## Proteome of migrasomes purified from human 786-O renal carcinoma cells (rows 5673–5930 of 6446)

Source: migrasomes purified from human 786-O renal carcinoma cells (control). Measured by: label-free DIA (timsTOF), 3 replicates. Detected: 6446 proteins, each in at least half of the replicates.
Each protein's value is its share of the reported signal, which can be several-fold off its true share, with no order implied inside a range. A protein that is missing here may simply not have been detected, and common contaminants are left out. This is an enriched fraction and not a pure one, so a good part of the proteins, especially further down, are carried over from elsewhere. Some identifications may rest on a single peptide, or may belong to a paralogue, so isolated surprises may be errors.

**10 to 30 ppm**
gene	protein	usual location
ACTR8	Actin-related protein 8	nucleus and chromosome
AMY2A/AMY1B/AMY1C/…	Pancreatic alpha-amylase	secreted and extracellular space
ARL14EP	ARL14 effector protein	cytoplasm
AVEN	Cell death regulator Aven	endomembrane system
C1orf122	Uncharacterized protein C1orf122	
CACHD1	VWFA and cache domain-containing protein 1	membrane
CDK7	Cyclin-dependent kinase 7	nucleus and cytoplasm
CFAP36	Cilia- and flagella-associated protein 36	nucleus and cytoplasm
COG3	Conserved oligomeric Golgi complex subunit 3	Golgi
CPN1	Carboxypeptidase N catalytic chain	secreted and extracellular space
CPSF1	Cleavage and polyadenylation specificity factor subunit 1	nucleus and nucleoplasm
CPSF4	Cleavage and polyadenylation specificity factor subunit 4	nucleus
DAPK3	Death-associated protein kinase 3	nucleus and pml body
DCAF1	DDB1- and CUL4-associated factor 1	cytoplasm and nucleus
DYRK1A	Dual specificity tyrosine-phosphorylation-regulated kinase 1A	nucleus
EDC3	Enhancer of mRNA-decapping protein 3	cytoplasm and p-body
ETS1	Protein C-ets-1	nucleus and cytoplasm
EYA3	Protein phosphatase EYA3	cytoplasm and nucleus
FBN1	Fibrillin-1	secreted and extracellular space
FICD	Protein adenylyltransferase FICD	endoplasmic reticulum
FURIN	Furin	Golgi and cell membrane
GEN1	Flap endonuclease GEN homolog 1	nucleus
GPRC5C	G-protein coupled receptor family C group 5 member C	cell membrane and cytoplasmic vesicle membrane
HGD	Homogentisate 1,2-dioxygenase	
JAK3	Tyrosine-protein kinase JAK3	endomembrane system and cytoplasm
KIFC3	Kinesin-like protein KIFC3	cell junction and adherens junction
KLHL36	Kelch-like protein 36	
KXD1	KxDL motif-containing protein 1	lysosome
L1CAM	Neural cell adhesion molecule L1	cell membrane and cell projection
NDUFB11	NADH dehydrogenase [ubiquinone] 1 beta subcomplex subunit 11, mitochondrial	mitochondrion
NOP16	Nucleolar protein 16	nucleus and nucleolus
PDCD4	Programmed cell death protein 4	nucleus and cytoplasm
PHKA1	Phosphorylase b kinase regulatory subunit alpha, skeletal muscle isoform	cell membrane
PLXNB1	Plexin-B1	cell membrane and secreted
POLR2I	DNA-directed RNA polymerase II subunit RPB9	nucleus and nucleolus
PPP2R3A	Serine/threonine-protein phosphatase 2A regulatory subunit B'' subunit alpha	
PTP4A1	Protein tyrosine phosphatase type IVA 1	cell membrane and early endosome
PUM2	Pumilio homolog 2	cytoplasm and cytoplasmic granule
RBM19	Probable RNA-binding protein 19	nucleus and nucleolus
REEP3	Receptor expression-enhancing protein 3	endoplasmic reticulum
RNF139	E3 ubiquitin-protein ligase RNF139	endoplasmic reticulum
RUNX1	Runt-related transcription factor 1	nucleus
S1PR3	Sphingosine 1-phosphate receptor 3	cell membrane
SART1	U4/U6.U5 tri-snRNP-associated protein 1	nucleus
STRADB	STE20-related kinase adapter protein beta	nucleus and cytoplasm
STX16	Syntaxin-16	Golgi and cytoplasm
SYS1	Protein SYS1 homolog	Golgi
TBCB	Tubulin-folding cofactor B	cytoplasm and cytoskeleton
TFPI2	Tissue factor pathway inhibitor 2	secreted
TIMM17A	Mitochondrial import inner membrane translocase subunit Tim17-A	mitochondrion
TOP3B	DNA topoisomerase 3-beta-1	
TRAPPC11	Trafficking protein particle complex subunit 11	Golgi
TRIR	Telomerase RNA component interacting RNase	
TRPC4AP	Short transient receptor potential channel 4-associated protein	cytoplasm and perinuclear region
TUBA3C/TUBA3D/TUBA3E/…	Tubulin alpha-3C chain	cytoplasm and cytoskeleton
UGT1A8	UDP-glucuronosyltransferase 1A8	endoplasmic reticulum
VAMP3	Vesicle-associated membrane protein 3	early endosome membrane and recycling endosome membrane
WDR62	WD repeat-containing protein 62	nucleus and cytoplasm

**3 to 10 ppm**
gene name	name	usual location
ABCB8	Mitochondrial potassium channel ATP-binding subunit	mitochondrion
ABCC10	ATP-binding cassette sub-family C member 10	cell membrane and basolateral cell membrane
ACSL5	Long-chain-fatty-acid--CoA ligase 5	mitochondrion and endoplasmic reticulum
ADNP	Activity-dependent neuroprotector homeobox protein	nucleus and chromosome
AGA	N(4)-(beta-N-acetylglucosaminyl)-L-asparaginase	lysosome
AMER1	APC membrane recruitment protein 1	cytoplasm and cell membrane
ANGEL1	Protein angel homolog 1	
APH1A	Gamma-secretase subunit APH-1A	endoplasmic reticulum and Golgi
ASPSCR1	Tether containing UBX domain for GLUT4	endomembrane system and endoplasmic reticulum
ATG2B	Autophagy-related protein 2 homolog B	preautophagosomal structure membrane and lipid droplet
ATP13A2	Polyamine-transporting ATPase 13A2	lysosome and late endosome membrane
ATR	Serine/threonine-protein kinase ATR	nucleus and chromosome
AUH	Methylglutaconyl-CoA hydratase, mitochondrial	mitochondrion
BBS1	BBSome complex member BBS1	cell projection and cilium membrane
BBX	HMG box transcription factor BBX	nucleus
BECN1	Beclin-1	cytoplasm and Golgi
BNIP3L	BCL2/adenovirus E1B 19 kDa protein-interacting protein 3-like	nucleus and endoplasmic reticulum
BTBD9	BTB/POZ domain-containing protein 9	
BTRC	F-box/WD repeat-containing protein 1A	cytoplasm and nucleus
CACUL1	CDK2-associated and cullin domain-containing protein 1	
CALB2	Calretinin	synapse and cell projection
CAMSAP1	Calmodulin-regulated spectrin-associated protein 1	cytoplasm and cytoskeleton
CARD10	Caspase recruitment domain-containing protein 10	cytoplasm
CASP10	Caspase-10	
CASP6	Caspase-6	cytoplasm and nucleus
CCDC85C	Coiled-coil domain-containing protein 85C	cell junction and tight junction
CCDC9	Coiled-coil domain-containing protein 9	
CDC20	Cell division cycle protein 20 homolog	cytoplasm and cytoskeleton
CDC73	Parafibromin	nucleus
CDK9	Cyclin-dependent kinase 9	nucleus and cytoplasm
CEP63	Centrosomal protein of 63 kDa	cytoplasm and cytoskeleton
CERK	Ceramide kinase	cytoplasm and cell membrane
CHCHD4	Mitochondrial intermembrane space import and assembly protein 40	mitochondrion
CHST10	Carbohydrate sulfotransferase 10	Golgi
CHTF18	Chromosome transmission fidelity protein 18 homolog	nucleus
CIAO3	Cytosolic iron-sulfur assembly component 3	
CKB	Creatine kinase B-type	cytoplasm and cytosol
CKS2	Cyclin-dependent kinases regulatory subunit 2	
CLDN2	Claudin-2	cell junction and tight junction
CNMD	Leukocyte cell-derived chemotaxin 1	secreted and extracellular space
CNOT6	CCR4-NOT transcription complex subunit 6	cytoplasm and nucleus
COG2	Conserved oligomeric Golgi complex subunit 2	Golgi
COL3A1	Collagen alpha-1(III) chain	secreted and extracellular space
CRNKL1	Crooked neck-like protein 1	nucleus
CTCF	Transcriptional repressor CTCF	nucleus and nucleoplasm
CYB5D2	Neuferricin	secreted
DAB2IP	Disabled homolog 2-interacting protein	cytoplasm and cell membrane
DAXX	Death domain-associated protein 6	cytoplasm and nucleus
DGCR2	Integral membrane protein DGCR2/IDD	membrane
DMXL1	DmX-like protein 1	
DMXL2	DmX-like protein 2	cytoplasmic vesicle and secretory vesicle
DOCK11	Dedicator of cytokinesis protein 11	
DPY19L3	Protein C-mannosyl-transferase DPY19L3	endoplasmic reticulum
DROSHA	Ribonuclease 3	nucleus and nucleolus
DSN1	Kinetochore-associated protein DSN1 homolog	nucleus and chromosome
DUS3L	tRNA-dihydrouridine(47) synthase [NAD(P)(+)]-like	
EDRF1	Erythroid differentiation-related factor 1	nucleus
EEF1AKMT4-ECE2	EEF1AKMT4-ECE2 readthrough transcript protein	Golgi and cytoplasmic vesicle
EEPD1	Endonuclease/exonuclease/phosphatase family domain-containing protein 1	
EML3	Echinoderm microtubule-associated protein-like 3	cytoplasm and cytoskeleton
EPN2	Epsin-2	cytoplasm and cytoplasmic vesicle
F2RL3	Proteinase-activated receptor 4	cell membrane
FAM111B	Serine protease FAM111B	
FAM177A1	Protein FAM177A1	
FAM210B	Protein FAM210B, mitochondrial	mitochondrion
FAT4	Protocadherin Fat 4	membrane
FBXW5	F-box/WD repeat-containing protein 5	cytoplasm
FBXW9	F-box/WD repeat-containing protein 9	
FCF1	rRNA-processing protein FCF1 homolog	nucleus and nucleolus
FEM1B	Protein fem-1 homolog B	cytoplasm and nucleus
FGD1	FYVE, RhoGEF and PH domain-containing protein 1	cytoplasm and cell projection
FHIP1B	FHF complex subunit HOOK-interacting protein 1B	
FRMD5	FERM domain-containing protein 5	membrane and cell junction
FXR2	RNA-binding protein FXR2	cytoplasm and cytoplasmic ribonucleoprotein granule
GALNT3	Polypeptide N-acetylgalactosaminyltransferase 3	Golgi
GAS2L3	GAS2-like protein 3	cytoplasm and cytoskeleton
GCFC2	Intron Large complex component GCFC2	nucleus and nucleoplasm
GCLC	Glutamate--cysteine ligase catalytic subunit	
GEM	GTP-binding protein GEM	cell membrane
GET1	Guided entry of tail-anchored proteins factor 1	endoplasmic reticulum
GID4	Glucose-induced degradation protein 4 homolog	
GLA	Alpha-galactosidase A	lysosome
GLYR1	Cytokine-like nuclear factor N-PAC	nucleus and chromosome
GNG4	Guanine nucleotide-binding protein G(I)/G(S)/G(O) subunit gamma-4	cell membrane
GNL2	Nucleolar GTP-binding protein 2	nucleus and nucleolus
GOLPH3L	Golgi phosphoprotein 3-like	Golgi
GTF2H3	General transcription factor IIH subunit 3	nucleus
HAVCR1	Hepatitis A virus cellular receptor 1	cell membrane
HDAC1	Histone deacetylase 1	nucleus
HDGFL2	Hepatoma-derived growth factor-related protein 2	nucleus and cytoplasm
HEMK2	Methyltransferase HEMK2	nucleus
HMMR	Hyaluronan mediated motility receptor	cell surface and cytoplasm
HOMER3	Homer protein homolog 3	cytoplasm and postsynaptic density
IL4I1	L-amino-acid oxidase	secreted and lysosome
IMPACT	Protein IMPACT	cytoplasm
INTS9	Integrator complex subunit 9	nucleus and cytoplasm
IREB2	Iron-responsive element-binding protein 2	cytoplasm
ITPK1	Inositol-tetrakisphosphate 1-kinase	
KALRN	Kalirin	cytoplasm and cytoskeleton
KANK2	KN motif and ankyrin repeat domain-containing protein 2	cytoplasm and mitochondrion
KATNAL1	Katanin p60 ATPase-containing subunit A-like 1	cytoplasm and cytoskeleton
KCT2	Keratinocyte-associated transmembrane protein 2	membrane
KDELR3	ER lumen protein-retaining receptor 3	endoplasmic reticulum and Golgi
KIF16B	Kinesin-like protein KIF16B	cytoplasm and cytoskeleton
KLHL11	Kelch-like protein 11	
KLHL26	Kelch-like protein 26	
KRR1	KRR1 small subunit processome component homolog	nucleus and nucleolus
LMO7	LIM domain only protein 7	
LSM14A	Protein LSM14 homolog A	cytoplasm and p-body
MCOLN1	Mucolipin-1	late endosome membrane and lysosome
MED10	Mediator of RNA polymerase II transcription subunit 10	nucleus
MED11	Mediator of RNA polymerase II transcription subunit 11	nucleus
MMADHC	Cobalamin trafficking protein CblD	cytoplasm and mitochondrion
MOSPD3	Motile sperm domain-containing protein 3	membrane
MTMR14	Phosphatidylinositol-3,5-bisphosphate 3-phosphatase MTMR14	cytoplasm
MTRES1	Mitochondrial transcription rescue factor 1	mitochondrion
NACC1	Nucleus accumbens-associated protein 1	nucleus and cytoplasm
NAT9	Alpha/beta-tubulin-N-acetyltransferase 9	
NAV3	Neuron navigator 3	nucleus
NECTIN1	Nectin-1	cell membrane and cell junction
OAS2	2'-5'-oligoadenylate synthase 2	cytoplasm and perinuclear region
OIP5	Protein Mis18-beta	nucleus and chromosome
PAAF1	Proteasomal ATPase-associated factor 1	
PAQR7	Membrane progestin receptor alpha	cell membrane
PASK	PAS domain-containing serine/threonine-protein kinase	cytoplasm and nucleus
PBRM1	Protein polybromo-1	nucleus
PEX2	Peroxisome biogenesis factor 2	peroxisome
PGAP6	Post-GPI attachment to proteins factor 6	cell membrane and lysosome
PGP	Glycerol-3-phosphate phosphatase	
PHF14	PHD finger protein 14	nucleus and chromosome
PHF5A	PHD finger-like domain-containing protein 5A	nucleus
PIK3C2B	Phosphatidylinositol 4-phosphate 3-kinase C2 domain-containing subunit beta	microsome and cell membrane
PLCG2	1-phosphatidylinositol 4,5-bisphosphate phosphodiesterase gamma-2	membrane raft
PLCL2	Inactive phospholipase C-like protein 2	cytoplasm
PLEKHF2	Pleckstrin homology domain-containing family F member 2	early endosome membrane and endoplasmic reticulum
PLSCR3	Phospholipid scramblase 3	mitochondrion and nucleus
PNMA1	Paraneoplastic antigen Ma1	nucleus and nucleolus
POLD2	DNA polymerase delta subunit 2	nucleus
POLR2K	DNA-directed RNA polymerases I, II, and III subunit RPABC4	nucleus and nucleolus
PPP1R11	E3 ubiquitin-protein ligase PPP1R11	
PPP1R21	Protein phosphatase 1 regulatory subunit 21	early endosome
PRKACG	cAMP-dependent protein kinase catalytic subunit gamma	
PRSS23	Serine protease 23	secreted
PSMB9	Proteasome subunit beta type-9	cytoplasm and nucleus
PTBP2	Polypyrimidine tract-binding protein 2	nucleus
QRICH1	Transcriptional regulator QRICH1	nucleus and cytoplasm
RASSF4	Ras association domain-containing protein 4	
RBM26	RNA-binding protein 26	
RIF1	Telomere-associated protein RIF1	nucleus and chromosome
RNF41	E3 ubiquitin-protein ligase NRDP1	
RPS6KA5	Ribosomal protein S6 kinase alpha-5	nucleus and cytoplasm
RXYLT1	Ribitol-5-phosphate xylosyltransferase 1	Golgi
SEMA4C	Semaphorin-4C	postsynaptic density membrane and cytoplasmic vesicle
SERAC1	Protein SERAC1	mitochondrion and endoplasmic reticulum
SKP2	S-phase kinase-associated protein 2	cytoplasm and nucleus
SLC35C1	GDP-fucose transporter 1	Golgi
SLC35D2	Nucleotide sugar transporter SLC35D2	Golgi
SLC36A1	Proton-coupled amino acid transporter 1	cell membrane and apical cell membrane
SLC67A1	Solute carrier family 67 member A1	apical cell membrane
SLC7A6OS	Probable RNA polymerase II nuclear localization protein SLC7A6OS	cytoplasm and nucleus
SMPDL3B	Acid sphingomyelinase-like phosphodiesterase 3b	secreted and cell membrane
SOS1	Son of sevenless homolog 1	
SPICE1	Spindle and centriole-associated protein 1	cytoplasm and cytoskeleton
SPPL3	Signal peptide peptidase-like 3	endoplasmic reticulum and Golgi
SPRED1	Sprouty-related, EVH1 domain-containing protein 1	cell membrane and membrane
SPRING1	SREBP regulating gene protein	Golgi
SPTB	Spectrin beta chain, erythrocytic	cytoplasm and cytoskeleton
SRPX	Sushi repeat-containing protein SRPX	cell surface
ST3GAL5	Lactosylceramide alpha-2,3-sialyltransferase	Golgi
ST7L	Suppressor of tumorigenicity 7 protein-like	membrane
SZRD1	SUZ RNA-binding domain-containing	
TAFAZZIN	Tafazzin	mitochondrion and cytoplasm
TANGO6	Transport and Golgi organization protein 6 homolog	membrane
TAPT1	Transmembrane anterior posterior transformation protein 1 homolog	cytoplasm and cytoskeleton
TBC1D25	TBC1 domain family member 25	cytoplasm and cytoplasmic vesicle
TBCK	TBC domain-containing protein kinase-like protein	cytoplasm and cytoskeleton
TIMM17B	Mitochondrial import inner membrane translocase subunit Tim17-B	mitochondrion
TMEM131L	Transmembrane protein 131-like	cell membrane and cytoplasm
TMEM248	Transmembrane protein 248	membrane
TMEM9	Proton-transporting V-type ATPase complex assembly regulator TMEM9	lysosome and late endosome membrane
TNFRSF1A	Tumor necrosis factor receptor superfamily member 1A	cell membrane and Golgi
TNFRSF21	Tumor necrosis factor receptor superfamily member 21	cell membrane
TRIM37	E3 ubiquitin-protein ligase TRIM37	chromosome and cytoplasm
TRUB1	Pseudouridylate synthase TRUB1	nucleus and cytoplasm
TUBB3	Tubulin beta-3 chain	cytoplasm and cytoskeleton
UBE3B	Ubiquitin-protein ligase E3B	postsynaptic density
UBXN2B	UBX domain-containing protein 2B	nucleus and cytoplasm
VIRMA	Protein virilizer homolog	nucleus and nucleoplasm
WDHD1	WD repeat and HMG-box DNA-binding protein 1	nucleus and nucleoplasm
WDR37	WD repeat-containing protein 37	cytoplasm and nucleus
WHAMM	WASP homolog-associated protein with actin, membranes and microtubules	cytoplasm and endoplasmic reticulum
WIPF2	WAS/WASL-interacting protein family member 2	cytoplasm and cytoskeleton
WNK1	Serine/threonine-protein kinase WNK1	cytoplasm and nucleus
YOD1	Ubiquitin thioesterase OTU1	cytoplasm
YTHDF1	YTH domain-containing family protein 1	cytoplasm and p-body
ZC3H12A	Endoribonuclease ZC3H12A	nucleus and cytoplasm
ZC3H12C	Probable ribonuclease ZC3H12C	
ZDHHC14	Palmitoyltransferase ZDHHC14	endoplasmic reticulum and Golgi
ZNF277	Zinc finger protein 277	nucleus
ZWINT	Outer kinetochore KNL1 complex subunit ZWINT	nucleus and chromosome